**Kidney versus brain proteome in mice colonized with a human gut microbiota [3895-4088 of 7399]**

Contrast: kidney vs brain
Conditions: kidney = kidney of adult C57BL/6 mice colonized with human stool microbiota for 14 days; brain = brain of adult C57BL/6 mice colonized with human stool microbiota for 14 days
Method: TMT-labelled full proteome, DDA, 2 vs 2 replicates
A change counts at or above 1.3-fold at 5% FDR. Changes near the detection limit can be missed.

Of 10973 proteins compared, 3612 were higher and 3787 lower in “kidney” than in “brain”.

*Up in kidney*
Pigr (Polymeric immunoglobulin receptor); 1.8×, 2/2 agree
Gcat (2-amino-3-ketobutyrate coenzyme A ligase, mitochondrial); 1.8×, 2/2 agree
Slc31a1 (High affinity copper uptake protein 1); 1.8×, 2/2 agree
Hbp1 (HMG box-containing protein 1); 1.8×, 2/2 agree
Pex39 (Peroxisomal biogenesis factor 39); 1.8×, 2/2 agree
Ern1 (Serine/threonine-protein kinase/endoribonuclease IRE1); 1.8×, 2/2 agree
Slc39a9 (Zinc transporter ZIP9); 1.8×, 2/2 agree
Slc25a36 (Solute carrier family 25 member 36); 1.8×, 2/2 agree
Gkap1 (G kinase-anchoring protein 1); 1.8×, 2/2 agree
Irf5 (Interferon regulatory factor 5); 1.8×, 2/2 agree
Kank3 (KN motif and ankyrin repeat domain-containing protein 3); 1.8×, 2/2 agree
Rpl30 (Large ribosomal subunit protein eL30); 1.8×, 2/2 agree
Paics (Bifunctional phosphoribosylaminoimidazole carboxylase/phosphoribosylaminoimidazole succinocarboxamide synthetase); 1.8×, 2/2 agree
Abcc4 (ATP-binding cassette sub-family C member 4); 1.8×, 2/2 agree
C1galt1 (Glycoprotein-N-acetylgalactosamine 3-beta-galactosyltransferase 1); 1.8×, 2/2 agree
Mrpl9 (Large ribosomal subunit protein bL9m); 1.8×, 2/2 agree
Pdia5 (Protein disulfide-isomerase A5); 1.8×, 2/2 agree
Pacsin2 (Protein kinase C and casein kinase substrate in neurons protein 2); 1.8×, 2/2 agree
Wdr90 (WD repeat-containing protein 90); 1.8×, 2/2 agree
Phykpl (5-phosphohydroxy-L-lysine phospho-lyase); 1.8×, 2/2 agree
Lto1 (Protein LTO1 homolog); 1.8×, 2/2 agree
Fam83h (Protein FAM83H); 1.8×, 2/2 agree
Q9D8L0 (Uncharacterized protein C11orf52 homolog); 1.8×, 2/2 agree
Ak6 (Adenylate kinase isoenzyme 6); 1.8×, 2/2 agree
Vkorc1 (Vitamin K epoxide reductase complex subunit 1); 1.8×, 2/2 agree
Tes (Testin); 1.8×, 2/2 agree
Dok1 (Docking protein 1); 1.8×, 2/2 agree
Prob1 (Proline-rich basic protein 1); 1.8×, 2/2 agree
Diablo (Diablo IAP-binding mitochondrial protein); 1.8×, 2/2 agree
Dhx37 (DEAH (Asp-Glu-Ala-His) box polypeptide 37); 1.8×, 2/2 agree
Rdh16 (Retinol dehydrogenase 16); 1.8×, 2/2 agree
Pkn2 (Serine/threonine-protein kinase N2); 1.8×, 2/2 agree
Comt (Catechol O-methyltransferase); 1.8×, 2/2 agree
Arap3 (Arf-GAP with Rho-GAP domain, ANK repeat and PH domain-containing protein 3); 1.8×, 2/2 agree
Pank3 (Pantothenate kinase 3); 1.8×, 2/2 agree
Nes (Nestin); 1.8×, 2/2 agree
Tbc1d13 (TBC1 domain family member 13); 1.8×, 2/2 agree
Zbtb20 (Zinc finger and BTB domain-containing protein 20); 1.8×, 2/2 agree
Heatr5a (HEAT repeat-containing protein 5A); 1.8×, 2/2 agree
Ifi207 (Interferon-activated gene 207); 1.8×, 2/2 agree
Bckdhb (2-oxoisovalerate dehydrogenase subunit beta, mitochondrial); 1.8×, 2/2 agree
Nomo1 (BOS complex subunit NOMO1); 1.8×, 2/2 agree
Srp14 (Signal recognition particle 14 kDa protein); 1.8×, 2/2 agree
Ccl9 (C-C motif chemokine 9); 1.8×, 2/2 agree
Usp40 (Ubiquitin carboxyl-terminal hydrolase 40); 1.8×, 2/2 agree
Naga (Alpha-N-acetylgalactosaminidase); 1.8×, 2/2 agree
Nom1 (Nucleolar MIF4G domain-containing protein 1); 1.8×, 2/2 agree
Ube2l6 (Ubiquitin/ISG15-conjugating enzyme E2 L6); 1.8×, 2/2 agree
Ears2 (Nondiscriminating glutamyl-tRNA synthetase EARS2, mitochondrial); 1.8×, 2/2 agree
Xrcc1 (DNA repair protein XRCC1); 1.8×, 2/2 agree
Rce1 (CAAX prenyl protease 2); 1.8×, 2/2 agree
Bgn (Biglycan); 1.8×, 2/2 agree
Cux1 (Homeobox protein cut-like 1); 1.8×, 2/2 agree
Alg8 (Dolichyl pyrophosphate Glc1Man9GlcNAc2 alpha-1,3-glucosyltransferase); 1.8×, 2/2 agree
Stom (Stomatin); 1.8×, 2/2 agree
Ppfibp1 (Liprin-beta-1); 1.8×, 2/2 agree
Dnaja3 (DnaJ homolog subfamily A member 3, mitochondrial); 1.8×, 2/2 agree
Nt5e (5'-nucleotidase); 1.8×, 2/2 agree
Mrps10 (Small ribosomal subunit protein uS10m); 1.8×, 2/2 agree
H1-2 (Histone H1.2); 1.8×, 2/2 agree
Rlim (E3 ubiquitin-protein ligase RLIM); 1.8×, 2/2 agree
Oxld1 (Oxidoreductase-like domain-containing protein 1); 1.8×, 2/2 agree
Gdpd3 (Lysophospholipase D GDPD3); 1.8×, 2/2 agree
Mrps17 (Small ribosomal subunit protein uS17m); 1.8×, 2/2 agree
Haus5 (HAUS augmin-like complex subunit 5); 1.8×, 2/2 agree
Pkhd1 (Fibrocystin); 1.8×, 2/2 agree
Nudt4 (Diphosphoinositol polyphosphate phosphohydrolase 2); 1.8×, 2/2 agree
Bmp2k (BMP-2-inducible protein kinase); 1.8×, 2/2 agree
Tlcd2 (TLC domain-containing protein 2); 1.8×, 2/2 agree
Cnbp (CCHC-type zinc finger nucleic acid binding protein); 1.8×, 2/2 agree
Efhc2 (EF-hand domain-containing family member C2); 1.8×, 2/2 agree
Actn4 (Alpha-actinin-4); 1.8×, 2/2 agree
Nup50 (Nuclear pore complex protein Nup50); 1.8×, 2/2 agree
Psmd10 (26S proteasome non-ATPase regulatory subunit 10); 1.8×, 2/2 agree
Col6a6 (Collagen alpha-6(VI) chain); 1.8×, 2/2 agree
Nxf3 (Nuclear RNA export factor 3); 1.8×, 2/2 agree
Mrpl3 (Large ribosomal subunit protein uL3m); 1.8×, 2/2 agree
Bet1 (BET1 homolog); 1.8×, 2/2 agree
Prdm2 (PR domain-containing 2, with ZNF domain); 1.8×, 2/2 agree
Tapbp (Tapasin); 1.8×, 2/2 agree
Cyp20a1 (Cytochrome P450 20A1); 1.8×, 2/2 agree
Abcd4 (Lysosomal cobalamin transporter ABCD4); 1.8×, 2/2 agree
Hmbs (Porphobilinogen deaminase); 1.8×, 2/2 agree
Dhx40 (Probable ATP-dependent RNA helicase DHX40); 1.8×, 2/2 agree
Derl1 (Derlin-1); 1.8×, 2/2 agree
Mtrf1l (Peptide chain release factor 1-like, mitochondrial); 1.8×, 2/2 agree
Esam (Endothelial cell-selective adhesion molecule); 1.8×, 2/2 agree
Pik3c2a (Phosphatidylinositol 4-phosphate 3-kinase C2 domain-containing subunit alpha); 1.8×, 2/2 agree
Sap30 (Histone deacetylase complex subunit SAP30); 1.8×, 2/2 agree
Larp4b (La-related protein 4B); 1.8×, 2/2 agree
Nbeal1 (Neurobeachin-like 1); 1.8×, 2/2 agree
Tmppe (Transmembrane protein with metallophosphoesterase domain); 1.8×, 2/2 agree
Magix (PDZ domain-containing protein MAGIX); 1.8×, 2/2 agree
Rbm5 (RNA-binding protein 5); 1.8×, 2/2 agree
Ndufb11 (NADH dehydrogenase [ubiquinone] 1 beta subcomplex subunit 11, mitochondrial); 1.8×, 2/2 agree
Slc2a9 (Solute carrier family 2, facilitated glucose transporter member 9); 1.8×, 2/2 agree
Nagpa (N-acetylglucosamine-1-phosphodiester alpha-N-acetylglucosaminidase); 1.8×, 2/2 agree

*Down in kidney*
Adarb1 (Double-stranded RNA-specific editase 1); 2.2×, 2/2 agree
Mob4 (MOB-like protein phocein); 2.2×, 2/2 agree
Igf2bp1 (Insulin-like growth factor 2 mRNA-binding protein 1); 2.2×, 2/2 agree
Tomm70 (Mitochondrial import receptor subunit TOM70); 2.2×, 2/2 agree
Mtmr9 (Myotubularin-related protein 9); 2.2×, 2/2 agree
Strn4 (Striatin-4); 2.2×, 2/2 agree
Vezt (Vezatin); 2.2×, 2/2 agree
Cygb (Cytoglobin); 2.2×, 2/2 agree
Lhfpl6 (LHFPL tetraspan subfamily member 6 protein); 2.2×, 2/2 agree
Brd3os (Bromodomain-containing 3, opposite strand); 2.2×, 2/2 agree
Hrh1 (Histamine H1 receptor); 2.2×, 2/2 agree
Slc38a2 (Sodium-coupled neutral amino acid symporter 2); 2.2×, 2/2 agree
Relch (RAB11-binding protein RELCH); 2.2×, 2/2 agree
Tmem181a (Transmembrane protein 181A); 2.2×, 2/2 agree
Mcrip1 (Mapk-regulated corepressor-interacting protein 1); 2.2×, 2/2 agree
Ptpa (Serine/threonine-protein phosphatase 2A activator); 2.2×, 2/2 agree
Selplg (P-selectin glycoprotein ligand 1); 2.2×, 2/2 agree
Dzip3 (E3 ubiquitin-protein ligase DZIP3); 2.2×, 2/2 agree
Rasal2 (RAS protein activator-like 2); 2.2×, 2/2 agree
Lrrc8b (Volume-regulated anion channel subunit LRRC8B); 2.2×, 2/2 agree
Cdh6 (Cadherin-6); 2.2×, 2/2 agree
Ppp2r2a (Serine/threonine-protein phosphatase 2A 55 kDa regulatory subunit B alpha isoform); 2.2×, 2/2 agree
Lcmt1 (Leucine carboxyl methyltransferase 1); 2.2×, 2/2 agree
Mtcl1 (Microtubule cross-linking factor 1); 2.2×, 2/2 agree
Maged1 (Melanoma-associated antigen D1); 2.2×, 2/2 agree
Akt1 (RAC-alpha serine/threonine-protein kinase); 2.2×, 2/2 agree
Klc2 (Kinesin light chain 2); 2.2×, 2/2 agree
Hdac5 (Histone deacetylase 5); 2.2×, 2/2 agree
Jakmip3 (Janus kinase and microtubule-interacting protein 3); 2.2×, 2/2 agree
Osbpl1a (Oxysterol-binding protein-related protein 1); 2.2×, 2/2 agree
Adcyap1 (Pituitary adenylate cyclase-activating polypeptide); 2.2×, 2/2 agree
Fzd3 (Frizzled-3); 2.2×, 2/2 agree
Cthrc1 (Collagen triple helix repeat-containing protein 1); 2.2×, 2/2 agree
Rangrf (Ran guanine nucleotide release factor); 2.2×, 2/2 agree
Slc25a12 (Electrogenic aspartate/glutamate antiporter SLC25A12, mitochondrial); 2.2×, 2/2 agree
Kcnh7 (Voltage-gated inwardly rectifying potassium channel KCNH7); 2.2×, 2/2 agree
Slc41a3 (Solute carrier family 41 member 3); 2.2×, 2/2 agree
Cnst (Consortin); 2.2×, 2/2 agree
Ccp110 (Centriolar coiled-coil protein of 110 kDa); 2.2×, 2/2 agree
Tenm1 (Teneurin-1); 2.2×, 2/2 agree
Ust (Uronyl 2-sulfotransferase); 2.2×, 2/2 agree
Ndn (Necdin); 2.2×, 2/2 agree
Snx16 (Sorting nexin-16); 2.2×, 2/2 agree
Lrfn1 (Leucine-rich repeat and fibronectin type III domain-containing protein 1); 2.2×, 2/2 agree
Unc5b (Netrin receptor UNC5B); 2.2×, 2/2 agree
Capza2 (F-actin-capping protein subunit alpha-2); 2.2×, 2/2 agree
Mtss2 (Protein MTSS 2); 2.2×, 2/2 agree
Prkd1 (Serine/threonine-protein kinase D1); 2.2×, 2/2 agree
Myadm (Myeloid-associated differentiation marker); 2.2×, 2/2 agree
Mybpc1 (Myosin-binding protein C, slow-type); 2.2×, 2/2 agree
Crbn (Protein cereblon); 2.2×, 2/2 agree
Ctnna3 (Catenin alpha-3); 2.2×, 2/2 agree
Ptprd (Receptor-type tyrosine-protein phosphatase delta); 2.2×, 2/2 agree
Rcn2 (Reticulocalbin-2); 2.2×, 2/2 agree
Wdr44 (WD repeat-containing protein 44); 2.2×, 2/2 agree
Cep128 (Centrosomal protein of 128 kDa); 2.2×, 2/2 agree
Camk1 (Calcium/calmodulin-dependent protein kinase type 1); 2.2×, 2/2 agree
Coil (Coilin); 2.2×, 2/2 agree
Chst2 (Carbohydrate sulfotransferase 2); 2.2×, 2/2 agree
Elac1 (Zinc phosphodiesterase ELAC protein 1); 2.2×, 2/2 agree
Nkiras1 (NF-kappa-B inhibitor-interacting Ras-like protein 1); 2.2×, 2/2 agree
Etv4 (ETS translocation variant 4); 2.2×, 2/2 agree
Ephx4 (Epoxide hydrolase 4); 2.2×, 2/2 agree
Skt (Sickle tail protein); 2.2×, 2/2 agree
Tpp2 (Tripeptidyl-peptidase 2); 2.2×, 2/2 agree
Phlda3 (Pleckstrin homology-like domain family A member 3); 2.2×, 2/2 agree
Bcl9 (B-cell CLL/lymphoma 9 protein); 2.2×, 2/2 agree
Fntb (Protein farnesyltransferase subunit beta); 2.2×, 2/2 agree
Ptpra (Receptor-type tyrosine-protein phosphatase alpha); 2.2×, 2/2 agree
Sytl2 (Synaptotagmin-like protein 2); 2.2×, 2/2 agree
Tpgs1 (Tubulin polyglutamylase complex subunit 1); 2.2×, 2/2 agree
Arhgap33 (Rho GTPase-activating protein 33); 2.2×, 2/2 agree
Trim37 (E3 ubiquitin-protein ligase TRIM37); 2.2×, 2/2 agree
Ppid (Peptidyl-prolyl cis-trans isomerase D); 2.2×, 2/2 agree
Gskip (GSK3B-interacting protein); 2.1×, 2/2 agree
Arnt2 (Aryl hydrocarbon receptor nuclear translocator 2); 2.1×, 2/2 agree
Atp2a3 (Sarcoplasmic/endoplasmic reticulum calcium ATPase 3); 2.1×, 2/2 agree
Zdhhc20 (Palmitoyltransferase ZDHHC20); 2.1×, 2/2 agree
Hexd (Hexosaminidase D); 2.1×, 2/2 agree
C1qtnf5 (Complement C1q tumor necrosis factor-related protein 5); 2.1×, 2/2 agree
Erc1 (ELKS/Rab6-interacting/CAST family member 1); 2.1×, 2/2 agree
Mthfd2l (Bifunctional methylenetetrahydrofolate dehydrogenase/cyclohydrolase 2, mitochondrial); 2.1×, 2/2 agree
Vcam1 (Vascular cell adhesion protein 1); 2.1×, 2/2 agree
Cul9 (Cullin-9); 2.1×, 2/2 agree
Ttc1 (Tetratricopeptide repeat protein 1); 2.1×, 2/2 agree
Smap2 (Stromal membrane-associated protein 2); 2.1×, 2/2 agree
Stx6 (Syntaxin-6); 2.1×, 2/2 agree
Dyrk1a (Dual specificity tyrosine-phosphorylation-regulated kinase 1A); 2.1×, 2/2 agree
Shd (SH2 domain-containing adapter protein D); 2.1×, 2/2 agree
Tspan3 (Tetraspanin-3); 2.1×, 2/2 agree
Slco1a4 (Solute carrier organic anion transporter family member 1A4); 2.1×, 2/2 agree
Syt16 (Synaptotagmin-16); 2.1×, 2/2 agree
Tmem130 (Transmembrane protein 130); 2.1×, 2/2 agree
Sipa1l2 (Signal-induced proliferation-associated 1-like protein 2); 2.1×, 2/2 agree
Slc25a25 (Mitochondrial adenyl nucleotide antiporter SLC25A25); 2.1×, 2/2 agree
Dennd4a (DENN/MADD domain-containing 4A); 2.1×, 2/2 agree
Cpne2 (Copine-2); 2.1×, 2/2 agree